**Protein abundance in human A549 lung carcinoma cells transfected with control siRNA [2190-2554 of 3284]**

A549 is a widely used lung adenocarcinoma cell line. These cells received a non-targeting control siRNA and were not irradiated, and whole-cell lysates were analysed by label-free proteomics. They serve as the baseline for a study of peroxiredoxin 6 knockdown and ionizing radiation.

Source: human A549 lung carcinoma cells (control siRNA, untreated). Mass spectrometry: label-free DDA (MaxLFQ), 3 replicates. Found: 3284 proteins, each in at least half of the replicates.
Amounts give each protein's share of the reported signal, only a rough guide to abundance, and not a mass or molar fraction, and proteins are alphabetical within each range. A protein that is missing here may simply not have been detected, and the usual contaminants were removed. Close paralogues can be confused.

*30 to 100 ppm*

| gene | accession | protein |
| --- | --- | --- |
| ACBD5 | Q5T8D3 | Acyl-CoA-binding domain-containing protein 5 |
| ACOX1 | Q15067 | Peroxisomal acyl-coenzyme A oxidase 1 |
| ADD1 | P35611 | Alpha-adducin |
| AP3D1 | O14617 | AP-3 complex subunit delta-1 |
| ARL6IP4 | Q66PJ3 | ADP-ribosylation factor-like protein 6-interacting protein 4 |
| ARMT1 | Q9H993 | Damage-control phosphatase ARMT1 |
| ARSL | P51690 | Arylsulfatase L |
| ASB9 | Q96DX5 | Ankyrin repeat and SOCS box protein 9 |
| ATL2 | Q8NHH9 | Atlastin-2 |
| BCAT2 | O15382 | Branched-chain-amino-acid aminotransferase, mitochondrial |
| BMS1 | Q14692 | Ribosome biogenesis protein BMS1 homolog |
| BRI3BP | Q8WY22 | BRI3-binding protein |
| BYSL | Q13895 | Bystin |
| C11orf98 | E9PRG8 | Uncharacterized protein C11orf98 |
| CARM1 | Q86X55 | Histone-arginine methyltransferase CARM1 |
| CASP6 | P55212 | Caspase-6 |
| CD2BP2 | O95400 | CD2 antigen cytoplasmic tail-binding protein 2 |
| CD46 | P15529 | Membrane cofactor protein |
| CDC123 | O75794 | Translation initiation factor eIF2 assembly protein |
| CHMP1A | Q9HD42 | Charged multivesicular body protein 1a |
| CHTOP | Q9Y3Y2 | Chromatin target of PRMT1 protein |
| CLPTM1L | Q96KA5 | Lipid scramblase CLPTM1L |
| COMMD2 | Q86X83 | COMM domain-containing protein 2 |
| COMMD9 | Q9P000 | COMM domain-containing protein 9 |
| CPD | O75976 | Carboxypeptidase D |
| CPSF1 | Q10570 | Cleavage and polyadenylation specificity factor subunit 1 |
| CPSF2 | Q9P2I0 | Cleavage and polyadenylation specificity factor subunit 2 |
| CPSF3 | Q9UKF6 | Cleavage and polyadenylation specificity factor subunit 3 |
| CTCF | P49711 | Transcriptional repressor CTCF |
| CTSA | P10619 | Lysosomal protective protein |
| DCTD | P32321 | Deoxycytidylate deaminase |
| DCTN3 | O75935 | Dynactin subunit 3 |
| DCTN4 | Q9UJW0 | Dynactin subunit 4 |
| DDX50 | Q9BQ39 | ATP-dependent RNA helicase DDX50 |
| DHCR24 | Q15392 | Delta(24)-sterol reductase |
| DHX30 | Q7L2E3 | ATP-dependent RNA helicase DHX30 |
| DHX36 | Q9H2U1 | ATP-dependent DNA/RNA helicase DHX36 |
| DHX57 | Q6P158 | Putative ATP-dependent RNA helicase DHX57 |
| DIAPH1 | O60610 | Protein diaphanous homolog 1 |
| DIS3 | Q9Y2L1 | Exosome complex exonuclease RRP44 |
| DNMT1 | P26358 | DNA (cytosine-5)-methyltransferase 1 |
| DYNLL2 | Q96FJ2 | Dynein light chain 2, cytoplasmic |
| DYNLT1 | P63172 | Dynein light chain Tctex-type 1 |
| ECI2 | O75521 | Enoyl-CoA delta isomerase 2 |
| EHD4 | Q9H223 | EH domain-containing protein 4 |
| EIF2B4 | Q9UI10 | Translation initiation factor eIF2B subunit delta |
| FADD | Q13158 | FAS-associated death domain protein |
| FADS1 | O60427 | Acyl-CoA (8-3)-desaturase |
| FAM114A1 | Q8IWE2 | Protein NOXP20 |
| FASTKD2 | Q9NYY8 | FAST kinase domain-containing protein 2, mitochondrial |
| FECH | P22830 | Ferrochelatase, mitochondrial |
| FXN | Q16595 | Frataxin, mitochondrial |
| FXR2 | P51116 | RNA-binding protein FXR2 |
| GALNT7 | Q86SF2 | N-acetylgalactosaminyltransferase 7 |
| GMPR2 | Q9P2T1 | GMP reductase 2 |
| GNA13 | Q14344 | Guanine nucleotide-binding protein subunit alpha-13 |
| GNE | Q9Y223 | Bifunctional UDP-N-acetylglucosamine 2-epimerase/N-acetylmannosamine kinase |
| GON7 | Q9BXV9 | EKC/KEOPS complex subunit GON7 |
| GOSR2 | O14653 | Golgi SNAP receptor complex member 2 |
| GTF3C5 | Q9Y5Q8 | General transcription factor 3C polypeptide 5 |
| H2AC6 | Q93077 | Histone H2A type 1-C |
| HAGH | Q16775 | Hydroxyacylglutathione hydrolase, mitochondrial |
| HDHD5 | Q9BXW7 | Haloacid dehalogenase-like hydrolase domain-containing 5 |
| HEATR3 | Q7Z4Q2 | HEAT repeat-containing protein 3 |
| HEBP2 | Q9Y5Z4 | Heme-binding protein 2 |
| HIBCH | Q6NVY1 | 3-hydroxyisobutyryl-CoA hydrolase, mitochondrial |
| HNRNPLL | Q8WVV9 | Heterogeneous nuclear ribonucleoprotein L-like |
| HSD17B11 | Q8NBQ5 | Estradiol 17-beta-dehydrogenase 11 |
| HTATSF1 | O43719 | 17S U2 SnRNP complex component HTATSF1 |
| IAH1 | Q2TAA2 | Isoamyl acetate-hydrolyzing esterase 1 homolog |
| IRGQ | Q8WZA9 | Immunity-related GTPase family Q protein |
| ISCU | Q9H1K1 | Iron-sulfur cluster assembly enzyme ISCU |
| IWS1 | Q96ST2 | Protein IWS1 homolog |
| JAGN1 | Q8N5M9 | Protein jagunal homolog 1 |
| JMJD6 | Q6NYC1 | Bifunctional arginine demethylase and lysyl-hydroxylase JMJD6 |
| LAMTOR3 | Q9UHA4 | Ragulator complex protein LAMTOR3 |
| LANCL1 | O43813 | Glutathione S-transferase LANCL1 |
| LBH | Q53QV2 | Protein LBH |
| LDLR | P01130 | Low-density lipoprotein receptor |
| LEMD2 | Q8NC56 | LEM domain-containing protein 2 |
| LIG1 | P18858 | DNA ligase 1 |
| LSM2 | Q9Y333 | U6 snRNA-associated Sm-like protein LSm2 |
| LSM6 | P62312 | U6 snRNA-associated Sm-like protein LSm6 |
| LSM7 | Q9UK45 | U6 snRNA-associated Sm-like protein LSm7 |
| MCMBP | Q9BTE3 | Mini-chromosome maintenance complex-binding protein |
| METTL1 | Q9UBP6 | tRNA (guanine-N(7)-)-methyltransferase |
| MFAP1 | P55081 | Microfibrillar-associated protein 1 |
| MIA2 | Q96PC5 | Melanoma inhibitory activity protein 2 |
| MRFAP1 | Q9Y605 | MORF4 family-associated protein 1 |
| MRM3 | Q9HC36 | rRNA methyltransferase 3, mitochondrial |
| MRPL11 | Q9Y3B7 | Large ribosomal subunit protein uL11m |
| MRPL28 | Q13084 | Large ribosomal subunit protein bL28m |
| MRPL44 | Q9H9J2 | Large ribosomal subunit protein mL44 |
| MRPL45 | Q9BRJ2 | Large ribosomal subunit protein mL45 |
| MRPS18B | Q9Y676 | Small ribosomal subunit protein mS40 |
| MTUS1 | Q9ULD2 | Microtubule-associated tumor suppressor 1 |
| MVK | Q03426 | Mevalonate kinase |
| NCAPH | Q15003 | Condensin complex subunit 2 |
| NCKAP1 | Q9Y2A7 | Nck-associated protein 1 |
| NDRG1 | Q92597 | Protein NDRG1 |
| NDUFA2 | O43678 | NADH dehydrogenase [ubiquinone] 1 alpha subcomplex subunit 2 |
| NDUFB3 | O43676 | NADH dehydrogenase [ubiquinone] 1 beta subcomplex subunit 3 |
| NFU1 | Q9UMS0 | NFU1 iron-sulfur cluster scaffold homolog, mitochondrial |
| NHLRC2 | Q8NBF2 | NHL repeat-containing protein 2 |
| NHP2 | Q9NX24 | H/ACA ribonucleoprotein complex subunit 2 |
| NIPSNAP2 | O75323 | Protein NipSnap homolog 2 |
| NOL3 | O60936 | Nucleolar protein 3 |
| NOSIP | Q9Y314 | Nitric oxide synthase-interacting protein |
| NSA2 | O95478 | Ribosome biogenesis protein NSA2 homolog |
| NUDCD1 | Q96RS6 | NudC domain-containing protein 1 |
| NUP35 | Q8NFH5 | Nucleoporin NUP35 |
| NUP85 | Q9BW27 | Nuclear pore complex protein Nup85 |
| NUP98 | P52948 | Nuclear pore complex protein Nup98-Nup96 |
| OPA1 | O60313 | Dynamin-like GTPase OPA1, mitochondrial |
| OSBPL8 | Q9BZF1 | Oxysterol-binding protein-related protein 8 |
| OSGEP | Q9NPF4 | tRNA N6-adenosine threonylcarbamoyltransferase |
| PAPSS2 | O95340 | Bifunctional 3'-phosphoadenosine 5'-phosphosulfate synthase 2 |
| PARP4 | Q9UKK3 | Protein mono-ADP-ribosyltransferase PARP4 |
| PCBD1 | P61457 | Pterin-4-alpha-carbinolamine dehydratase |
| PDLIM2 | Q96JY6 | PDZ and LIM domain protein 2 |
| PDXDC1 | Q6P996 | Pyridoxal-dependent decarboxylase domain-containing protein 1 |
| PLCB3 | Q01970 | 1-phosphatidylinositol 4,5-bisphosphate phosphodiesterase beta-3 |
| PMPCB | O75439 | Mitochondrial-processing peptidase subunit beta |
| PMVK | Q15126 | Phosphomevalonate kinase |
| POLR2K | P53803 | DNA-directed RNA polymerases I, II, and III subunit RPABC4 |
| PPFIA1 | Q13136 | Liprin-alpha-1 |
| PPIH | O43447 | Peptidyl-prolyl cis-trans isomerase H |
| PPP1R14A | Q96A00 | Protein phosphatase 1 regulatory subunit 14A |
| PPP6R3 | Q5H9R7 | Serine/threonine-protein phosphatase 6 regulatory subunit 3 |
| PRRC2C | Q9Y520 | Protein PRRC2C |
| PRXL2A | Q9BRX8 | Peroxiredoxin-like 2A |
| PUDP | Q08623 | Pseudouridine-5'-phosphatase |
| PWP2 | Q15269 | Periodic tryptophan protein 2 homolog |
| PYCR1 | P32322 | Pyrroline-5-carboxylate reductase 1, mitochondrial |
| RBM10 | P98175 | RNA-binding protein 10 |
| RBM12 | Q9NTZ6 | RNA-binding protein 12 |
| RBM27 | Q9P2N5 | RNA-binding protein 27 |
| RBM47 | A0AV96 | RNA-binding protein 47 |
| RETREG3 | Q86VR2 | Reticulophagy regulator 3 |
| RRP1B | Q14684 | Ribosomal RNA processing protein 1 homolog B |
| RRP9 | O43818 | U3 small nucleolar RNA-interacting protein 2 |
| SCAMP2 | O15127 | Secretory carrier-associated membrane protein 2 |
| SCFD1 | Q8WVM8 | Sec1 family domain-containing protein 1 |
| SHMT1 | P34896 | Serine hydroxymethyltransferase, cytosolic |
| SLC30A1 | Q9Y6M5 | Proton-coupled zinc antiporter SLC30A1 |
| SLK | Q9H2G2 | STE20-like serine/threonine-protein kinase |
| SNAP23 | O00161 | Synaptosomal-associated protein 23 |
| SPAG9 | O60271 | C-Jun-amino-terminal kinase-interacting protein 4 |
| SREK1 | Q8WXA9 | Splicing regulatory glutamine/lysine-rich protein 1 |
| STIM1 | Q13586 | Stromal interaction molecule 1 |
| STRN | O43815 | Striatin |
| SWAP70 | Q9UH65 | Switch-associated protein 70 |
| SYNPO | Q8N3V7 | Synaptopodin |
| TBL3 | Q12788 | Transducin beta-like protein 3 |
| THOC2 | Q8NI27 | THO complex subunit 2 |
| THOC7 | Q6I9Y2 | THO complex subunit 7 |
| THUMPD1 | Q9NXG2 | THUMP domain-containing protein 1 |
| TIA1 | P31483 | Cytotoxic granule associated RNA binding protein TIA1 |
| TIMM17A | Q99595 | Mitochondrial import inner membrane translocase subunit Tim17-A |
| TIPRL | O75663 | TIP41-like protein |
| TMEM11 | P17152 | Transmembrane protein 11, mitochondrial |
| TMEM41B | Q5BJD5 | Transmembrane protein 41B |
| TOMM7 | Q9P0U1 | Mitochondrial import receptor subunit TOM7 homolog |
| TPP2 | P29144 | Tripeptidyl-peptidase 2 |
| TRNT1 | Q96Q11 | CCA tRNA nucleotidyltransferase 1, mitochondrial |
| TSFM | P43897 | Elongation factor Ts, mitochondrial |
| TSPAN14 | Q8NG11 | Tetraspanin-14 |
| TTYH3 | Q9C0H2 | Protein tweety homolog 3 |
| TUBB4A | P04350 | Tubulin beta-4A chain |
| TYMP | P19971 | Thymidine phosphorylase |
| UBA3 | Q8TBC4 | NEDD8-activating enzyme E1 catalytic subunit |
| UBE2C | O00762 | Ubiquitin-conjugating enzyme E2 C |
| UBFD1 | O14562 | Ubiquitin domain-containing protein UBFD1 |
| UBQLN2 | Q9UHD9 | Ubiquilin-2 |
| UBTF | P17480 | Nucleolar transcription factor 1 |
| UCHL5 | Q9Y5K5 | Ubiquitin carboxyl-terminal hydrolase isozyme L5 |
| UCK2 | Q9BZX2 | Uridine-cytidine kinase 2 |
| UTP4 | Q969X6 | U3 small nucleolar RNA-associated protein 4 homolog |
| WASHC2C | Q9Y4E1 | WASH complex subunit 2C |
| WASHC4 | Q2M389 | WASH complex subunit 4 |
| WBP2 | Q969T9 | WW domain-binding protein 2 |
| WDFY1 | Q8IWB7 | WD repeat and FYVE domain-containing protein 1 |
| XIAP | P98170 | E3 ubiquitin-protein ligase XIAP |
| YAP1 | P46937 | Transcriptional coactivator YAP1 |
| ZFPL1 | O95159 | Zinc finger protein-like 1 |
| ZPR1 | O75312 | Zinc finger protein ZPR1 |

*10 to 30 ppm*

| gene | protein id | name |
| --- | --- | --- |
| ABCC3 | O15438 | ATP-binding cassette sub-family C member 3 |
| ABHD10 | Q9NUJ1 | Palmitoyl-protein thioesterase ABHD10, mitochondrial |
| ABR | Q12979 | Active breakpoint cluster region-related protein |
| ADAM9 | Q13443 | Disintegrin and metalloproteinase domain-containing protein 9 |
| AKAP12 | Q02952 | A-kinase anchor protein 12 |
| ALG1 | Q9BT22 | Chitobiosyldiphosphodolichol beta-mannosyltransferase |
| AP1B1 | Q10567 | AP-1 complex subunit beta-1 |
| APOL2 | Q9BQE5 | Apolipoprotein L2 |
| ARPIN | Q7Z6K5 | Arpin |
| ATAD1 | Q8NBU5 | Outer mitochondrial transmembrane helix translocase |
| ATE1 | O95260 | Arginyl-tRNA--protein transferase 1 |
| ATP6V1F | Q16864 | V-type proton ATPase subunit F |
| ATXN2 | Q99700 | Ataxin-2 |
| BACC1 | Q8IXM2 | BPTF-associated chromatin complex component 1 |
| BAIAP2L1 | Q9UHR4 | BAR/IMD domain-containing adapter protein 2-like 1 |
| BLOC1S2 | Q6QNY1 | Biogenesis of lysosome-related organelles complex 1 subunit 2 |
| C11orf54 | Q9H0W9 | Ester hydrolase C11orf54 |
| CCDC51 | Q96ER9 | Mitochondrial potassium channel |
| CD276 | Q5ZPR3 | CD276 antigen |
| CDC42BPB | Q9Y5S2 | Serine/threonine-protein kinase MRCK beta |
| CDK12 | Q9NYV4 | Cyclin-dependent kinase 12 |
| CDK5RAP3 | Q96JB5 | CDK5 regulatory subunit-associated protein 3 |
| CFAP20 | Q9Y6A4 | Cilia- and flagella-associated protein 20 |
| CHMP3 | Q9Y3E7 | Charged multivesicular body protein 3 |
| CHMP6 | Q96FZ7 | Charged multivesicular body protein 6 |
| CIAO1 | O76071 | Probable cytosolic iron-sulfur protein assembly protein CIAO1 |
| CMAS | Q8NFW8 | N-acylneuraminate cytidylyltransferase |
| CMBL | Q96DG6 | Carboxymethylenebutenolidase homolog |
| CNOT1 | A5YKK6 | CCR4-NOT transcription complex subunit 1 |
| CNPY3 | Q9BT09 | Protein canopy homolog 3 |
| COQ9 | O75208 | Ubiquinone biosynthesis protein COQ9, mitochondrial |
| CRNKL1 | Q9BZJ0 | Crooked neck-like protein 1 |
| CRTAP | O75718 | Cartilage-associated protein |
| CSRP2 | Q16527 | Cysteine and glycine-rich protein 2 |
| CTBP1 | Q13363 | C-terminal-binding protein 1 |
| DDX56 | Q9NY93 | Probable ATP-dependent RNA helicase DDX56 |
| DENND10P1 | Q6NSW5 | Putative DENN domain-containing protein 10 B |
| DHRS7 | Q9Y394 | Dehydrogenase/reductase SDR family member 7 |
| DNAJB12 | Q9NXW2 | DnaJ homolog subfamily B member 12 |
| DNPEP | Q9ULA0 | Aspartyl aminopeptidase |
| EARS2 | Q5JPH6 | Nondiscriminating glutamyl-tRNA synthetase EARS2, mitochondrial |
| EXOC4 | Q96A65 | Exocyst complex component 4 |
| EXOSC1 | Q9Y3B2 | Exosome complex component CSL4 |
| EXOSC7 | Q15024 | Exosome complex component RRP42 |
| EXOSC8 | Q96B26 | Exosome complex component RRP43 |
| EXOSC9 | Q06265 | Exosome complex component RRP45 |
| FHOD1 | Q9Y613 | FH1/FH2 domain-containing protein 1 |
| FKBP5 | Q13451 | Peptidyl-prolyl cis-trans isomerase FKBP5 |
| FKBP8 | Q14318 | Peptidyl-prolyl cis-trans isomerase FKBP8 |
| GADD45GIP1 | Q8TAE8 | Large ribosomal subunit protein mL64 |
| GATAD2B | Q8WXI9 | Transcriptional repressor p66-beta |
| GEMIN7 | Q9H840 | Gem-associated protein 7 |
| GINS3 | Q9BRX5 | DNA replication complex GINS protein PSF3 |
| GINS4 | Q9BRT9 | DNA replication complex GINS protein SLD5 |
| GMPPB | Q9Y5P6 | Mannose-1-phosphate guanylyltransferase catalytic subunit beta |
| GNAQ | P50148 | Guanine nucleotide-binding protein G(q) subunit alpha |
| GSK3B | P49841 | Glycogen synthase kinase-3 beta |
| GSPT2 | Q8IYD1 | Eukaryotic peptide chain release factor GTP-binding subunit ERF3B |
| GTF2E1 | P29083 | General transcription factor IIE subunit 1 |
| HDGFL2 | Q7Z4V5 | Hepatoma-derived growth factor-related protein 2 |
| HEXB | P07686 | Beta-hexosaminidase subunit beta |
| HOOK3 | Q86VS8 | Protein Hook homolog 3 |
| IDH3G | P51553 | Isocitrate dehydrogenase [NAD] subunit gamma, mitochondrial |
| ILVBL | A1L0T0 | 2-hydroxyacyl-CoA lyase 2 |
| ISOC2 | Q96AB3 | Isochorismatase domain-containing protein 2 |
| ITPR3 | Q14573 | Inositol 1,4,5-trisphosphate-gated calcium channel ITPR3 |
| KDM1A | O60341 | Lysine-specific histone demethylase 1A |
| LACTB | P83111 | Serine beta-lactamase-like protein LACTB, mitochondrial |
| LAMTOR4 | Q0VGL1 | Ragulator complex protein LAMTOR4 |
| LDAH | Q9H6V9 | Lipid droplet-associated hydrolase |
| LRRFIP2 | Q9Y608 | Leucine-rich repeat flightless-interacting protein 2 |
| LYRM7 | Q5U5X0 | Complex III assembly factor LYRM7 |
| LZIC | Q8WZA0 | Protein LZIC |
| MACF1 | Q9UPN3 | Microtubule-actin cross-linking factor 1, isoforms 1/2/3/4/5 |
| METTL3 | Q86U44 | N(6)-adenosine-methyltransferase catalytic subunit METTL3 |
| MIEN1 | Q9BRT3 | Migration and invasion enhancer 1 |
| MLPH | Q9BV36 | Melanophilin |
| MMAB | Q96EY8 | Corrinoid adenosyltransferase MMAB |
| MMS19 | Q96T76 | MMS19 nucleotide excision repair protein homolog |
| MPDU1 | O75352 | Mannose-P-dolichol utilization defect 1 protein |
| MPZL1 | O95297 | Myelin protein zero-like protein 1 |
| MRPL19 | P49406 | Large ribosomal subunit protein bL19m |
| MRPL24 | Q96A35 | Large ribosomal subunit protein uL24m |
| MRPL37 | Q9BZE1 | Large ribosomal subunit protein mL37 |
| MRPS18C | Q9Y3D5 | Small ribosomal subunit protein bS18m |
| MRPS30 | Q9NP92 | Large ribosomal subunit protein mL65 |
| MRPS9 | P82933 | Small ribosomal subunit protein uS9m |
| MTHFS | P49914 | 5-formyltetrahydrofolate cyclo-ligase |
| MVD | P53602 | Diphosphomevalonate decarboxylase |
| NAE1 | Q13564 | NEDD8-activating enzyme E1 regulatory subunit |
| NCOR2 | Q9Y618 | Nuclear receptor corepressor 2 |
| NDUFAF4 | Q9P032 | NADH dehydrogenase [ubiquinone] 1 alpha subcomplex assembly factor 4 |
| NECAP2 | Q9NVZ3 | Adaptin ear-binding coat-associated protein 2 |
| NEMF | O60524 | Ribosome quality control complex subunit NEMF |
| NHERF2 | Q15599 | Na(+)/H(+) exchange regulatory cofactor NHE-RF2 |
| NOL9 | Q5SY16 | Polynucleotide 5'-hydroxyl-kinase NOL9 |
| NOP9 | Q86U38 | Nucleolar protein 9 |
| NUP214 | P35658 | Nuclear pore complex protein Nup214 |
| NUP58 | Q9BVL2 | Nucleoporin p58/p45 |
| OSBPL9 | Q96SU4 | Oxysterol-binding protein-related protein 9 |
| PACSIN3 | Q9UKS6 | Protein kinase C and casein kinase substrate in neurons protein 3 |
| PAF1 | Q8N7H5 | RNA polymerase II-associated factor 1 homolog |
| PALS2 | Q9NZW5 | Protein PALS2 |
| PAPOLA | P51003 | Poly(A) polymerase alpha |
| PARD3 | Q8TEW0 | Partitioning defective 3 homolog |
| PDCD2L | Q9BRP1 | Programmed cell death protein 2-like |
| PEX11B | O96011 | Peroxisomal membrane protein 11B |
| PHC2 | Q8IXK0 | Polyhomeotic-like protein 2 |
| PLAA | Q9Y263 | Phospholipase A-2-activating protein |
| POLD2 | P49005 | DNA polymerase delta subunit 2 |
| PPIL3 | Q9H2H8 | Peptidyl-prolyl cis-trans isomerase-like 3 |
| PPIL4 | Q8WUA2 | Peptidyl-prolyl cis-trans isomerase-like 4 |
| PPM1A | P35813 | Protein phosphatase 1A |
| PPP1R2 | P41236 | Protein phosphatase inhibitor 2 |
| PPP1R7 | Q15435 | Protein phosphatase 1 regulatory subunit 7 |
| PPP2R5D | Q14738 | Serine/threonine-protein phosphatase 2A 56 kDa regulatory subunit delta isoform |
| PPP6R1 | Q9UPN7 | Serine/threonine-protein phosphatase 6 regulatory subunit 1 |
| PREB | Q9HCU5 | Guanine nucleotide-exchange factor SEC12 |
| PRKCI | P41743 | Protein kinase C iota type |
| PRPSAP1 | Q14558 | Phosphoribosyl pyrophosphate synthase-associated protein 1 |
| PUM3 | Q15397 | Pumilio homolog 3 |
| PUS7 | Q96PZ0 | Pseudouridylate synthase 7 homolog |
| QKI | Q96PU8 | KH domain-containing RNA-binding protein QKI |
| RABAC1 | Q9UI14 | Prenylated Rab acceptor protein 1 |
| RMDN3 | Q96TC7 | Regulator of microtubule dynamics protein 3 |
| RNF181 | Q9P0P0 | E3 ubiquitin-protein ligase RNF181 |
| RRP8 | O43159 | Ribosomal RNA-processing protein 8 |
| RUFY1 | Q96T51 | RUN and FYVE domain-containing protein 1 |
| SAP30BP | Q9UHR5 | SAP30-binding protein |
| SCLY | Q96I15 | Selenocysteine lyase |
| SCO2 | O43819 | Protein SCO2 homolog, mitochondrial |
| SEC23B | Q15437 | Protein transport protein Sec23B |
| SEC24B | O95487 | Protein transport protein Sec24B |
| SEC63 | Q9UGP8 | Translocation protein SEC63 homolog |
| SEH1L | Q96EE3 | Nucleoporin SEH1 |
| SEPTIN10 | Q9P0V9 | Septin-10 |
| SGPL1 | O95470 | Sphingosine-1-phosphate lyase 1 |
| SLC22A3 | O75751 | Solute carrier family 22 member 3 |
| SMARCD2 | Q92925 | SWI/SNF-related matrix-associated actin-dependent regulator of chromatin subfamily D member 2 |
| SMNDC1 | O75940 | Survival of motor neuron-related-splicing factor 30 |
| SNAP25 | P60880 | Synaptosomal-associated protein 25 |
| SNAPIN | O95295 | SNARE-associated protein Snapin |
| SPEG | Q15772 | Striated muscle preferentially expressed protein kinase |
| SSU72 | Q9NP77 | RNA polymerase II subunit A C-terminal domain phosphatase SSU72 |
| STAMBP | O95630 | STAM-binding protein |
| STK24 | Q9Y6E0 | Serine/threonine-protein kinase 24 |
| TACC1 | O75410 | Transforming acidic coiled-coil-containing protein 1 |
| TEX10 | Q9NXF1 | Testis-expressed protein 10 |
| TEX264 | Q9Y6I9 | Testis-expressed protein 264 |
| TGOLN2 | O43493 | Trans-Golgi network integral membrane protein 2 |
| THUMPD3 | Q9BV44 | tRNA (guanine(6)-N(2))-methyltransferase THUMP3 |
| TIMM8B | Q9Y5J9 | Mitochondrial import inner membrane translocase subunit Tim8 B |
| TIMMDC1 | Q9NPL8 | Complex I assembly factor TIMMDC1, mitochondrial |
| TMED4 | Q7Z7H5 | Transmembrane emp24 domain-containing protein 4 |
| TMEM106B | Q9NUM4 | Transmembrane protein 106B |
| TMEM33 | P57088 | Transmembrane protein 33 |
| TMTC3 | Q6ZXV5 | Protein O-mannosyl-transferase TMTC3 |
| TNFRSF10A | O00220 | Tumor necrosis factor receptor superfamily member 10A |
| TNFRSF1A | P19438 | Tumor necrosis factor receptor superfamily member 1A |
| TP53I11 | O14683 | Tumor protein p53-inducible protein 11 |
| TRMT61A | Q96FX7 | tRNA (adenine(58)-N(1))-methyltransferase catalytic subunit TRMT61A |
| TSC22D1 | Q15714 | TSC22 domain family protein 1 |
| TTC9C | Q8N5M4 | Tetratricopeptide repeat protein 9C |
| TXNDC9 | O14530 | Thioredoxin domain-containing protein 9 |
| UBE2D1 | P51668 | Ubiquitin-conjugating enzyme E2 D1 |
| UBE2T | Q9NPD8 | Ubiquitin-conjugating enzyme E2 T |
| UFL1 | O94874 | E3 UFM1-protein ligase 1 |
| UROD | P06132 | Uroporphyrinogen decarboxylase |
| VKORC1L1 | Q8N0U8 | Vitamin K epoxide reductase complex subunit 1-like protein 1 |
| VRK1 | Q99986 | Serine/threonine-protein kinase VRK1 |
| WASHC5 | Q12768 | WASH complex subunit 5 |
| WASL | O00401 | Actin nucleation-promoting factor WASL |
| WDR36 | Q8NI36 | WD repeat-containing protein 36 |
| WDR55 | Q9H6Y2 | WD repeat-containing protein 55 |
| XPO7 | Q9UIA9 | Exportin-7 |
| XPOT | O43592 | Exportin-T |
| XRCC1 | P18887 | DNA repair protein XRCC1 |
| ZC3H14 | Q6PJT7 | Zinc finger CCCH domain-containing protein 14 |
| ZC3H4 | Q9UPT8 | Zinc finger CCCH domain-containing protein 4 |